Glycine max LOC100803802 (WEB family protein) [I1LFX6]

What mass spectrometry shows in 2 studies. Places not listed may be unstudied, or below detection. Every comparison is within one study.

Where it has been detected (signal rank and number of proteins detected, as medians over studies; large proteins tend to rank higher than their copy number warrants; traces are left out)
- root; no. 1600 of 5500 (1 study)
- leaf; no. 4400 of 7200 (1 study)

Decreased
- flooding (2 days) vs non-flooded, in mutant line, in roots including hypocotyl of 4-day-old soybean seedlings, flooding-tolerant mutant line: 1.7-fold (n=3)